**Arabidopsis thaliana At1g64680 (At1g64680) [AT1G64680]**

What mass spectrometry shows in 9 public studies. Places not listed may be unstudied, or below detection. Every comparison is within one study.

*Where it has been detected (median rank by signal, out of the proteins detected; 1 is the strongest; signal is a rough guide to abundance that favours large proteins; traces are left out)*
- whole plant	no. 2400 of 7300 (2 studies, 1200 to 3600)
- leaf epidermis	no. 1900 of 3700 (1 study)
- seedling	no. 2500 of 6300 (3 studies, 1500 to 2900)
- shoot	no. 2000 of 3700 (1 study)
- leaf epidermis (Arabidopsis thaliana with Fusarium graminearum)	no. 2100 of 3600 (1 study)
- seed	no. 3200 of 7800 (1 study)

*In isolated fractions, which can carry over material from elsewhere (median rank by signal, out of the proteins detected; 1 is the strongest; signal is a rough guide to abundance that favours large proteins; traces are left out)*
- shoot, thylakoids	no. 390 of 2600 (1 study)